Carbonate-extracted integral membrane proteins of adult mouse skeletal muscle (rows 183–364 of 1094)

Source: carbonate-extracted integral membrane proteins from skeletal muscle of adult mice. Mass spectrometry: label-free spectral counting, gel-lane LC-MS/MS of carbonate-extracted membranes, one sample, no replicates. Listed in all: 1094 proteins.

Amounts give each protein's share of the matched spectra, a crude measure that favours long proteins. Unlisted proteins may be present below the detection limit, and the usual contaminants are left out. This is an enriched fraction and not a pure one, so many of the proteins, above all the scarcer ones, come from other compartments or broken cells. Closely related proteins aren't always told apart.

Gene	Share (%)
Mtnd5	0.11
Anxa6	0.11
Maob	0.11
Cyb5r3	0.11
Plin1	0.11
Mtch2	0.11
Hspg2	0.11
Atad3a	0.11
Cd36	0.11
Ahnak	0.1
Mybpc1	0.1
Myof	0.1
Lamb1	0.1
Cox6b1	0.1
Lmna	0.1
Ano10	0.1
Tecr	0.1
Uggt1	0.1
Cisd1	0.1
Ndufs8	0.1
Etfa	0.1
Ank1	0.1
Pacsin3	0.1
Rab2a	0.1
Mgst3	0.1
Myh9	0.1
Tgm2	0.1
Mb	0.1
Gnai2	0.1
Vapb	0.095
Tpm1	0.095
Srpra	0.095
Atp1b1	0.095
P4hb	0.095
Por	0.095
Idh3g	0.095
Hbb-bs	0.095
Idh2	0.095
Abcb8	0.095
Dpep1	0.095
Ndufa4	0.095
Tufm	0.091
Uqcrq	0.091
H4c1	0.091
Aoc3	0.091
Acsl6	0.091
Agl	0.091
Steap3	0.091
Myo1c	0.091
Sypl2	0.091
Bin1	0.091
Camk2a	0.091
Nomo1	0.091
Obscn	0.087
Nipsnap2	0.087
Apool	0.087
Art3	0.087
Cycs	0.087
Aldh2	0.087
Ace	0.087
Rtn2	0.087
Cnp	0.087
Atp1b2	0.083
Pdhx	0.083
Eef2	0.083
Sccpdh	0.083
Got1	0.083
Tmem43	0.083
Cacnb1	0.083
Ehd1	0.083
Stt3b	0.083
Aldh6a1	0.083
Fhl1	0.083
Nlrx1	0.083
Ephx1	0.083
Eef1a1	0.083
Glud1	0.083
Ndufb11	0.083
Ca3	0.083
Msn	0.083
Hba-a1	0.083
Abhd16a	0.083
Adss1	0.083
Ldb3	0.079
Dnajc11	0.079
Ndufb8	0.079
Sdhb	0.079
Camk2b	0.079
Ndufs6	0.079
Ndufa8	0.079
Aspn	0.079
Acadm	0.079
Bcap29	0.079
Dtna	0.079
Lonp1	0.079
Vcp	0.075
Wfs1	0.075
Rab10	0.075
Atp5mg	0.075
Maoa	0.075
Agpat3	0.075
Rpl7	0.075
Calr	0.075
Slc3a2	0.075
Bcl2l13	0.075
Ndufa5	0.075
Coq9	0.075
Acsl3	0.075
Snta1	0.071
Rab14	0.071
Ndufs5	0.071
Pdia3	0.071
Tfrc	0.071
Gnb2	0.071
Tpi1	0.071
Mpc2	0.071
Cpa3	0.071
Atad1	0.071
Esyt2	0.071
Slc37a4	0.071
Rhoa	0.071
Cdh13	0.071
Mlec	0.071
Slc25a1	0.071
Pcyox1	0.071
Mtarc2	0.071
Pvalb	0.071
Dcn	0.071
Atp2b1	0.071
Ccdc47	0.066
Myoz1	0.066
Mtco1	0.066
Gnas	0.066
Mpc1	0.066
Hk2	0.066
Tf	0.066
Ndufb5	0.066
Hsp90ab1	0.066
Pon3	0.066
Zmpste24	0.066
Sec22b	0.066
Ktn1	0.066
Cd163	0.066
H2bc4	0.066
Ucp1	0.066
Mavs	0.066
Flot1	0.066
Ndufa6	0.066
Rps27a	0.066
Ndufb4	0.066
Ndufb7	0.066
Ugp2	0.066
Entpd2	0.066
Atp5mf	0.062
Slmap	0.062
Lnpep	0.062
Itgb1	0.062
Slc25a5	0.062
Hadh	0.062
Ndufs4	0.062
Suclg1	0.062
Stbd1	0.062
Fitm1	0.062
Camk2g	0.062
Tmem143	0.062
Crat	0.062
Bsg	0.062
Tomm70	0.062
Myh6	0.062
Eef1a2	0.062
Rab7a	0.062
Pon2	0.058
Ucp3	0.058
Macrod1	0.058
Oxct1	0.058
Tnni2	0.058
Serpina1d	0.058
Sqor	0.058
Fundc2	0.058
Nefm	0.058
Nefl	0.058
Cox5a	0.058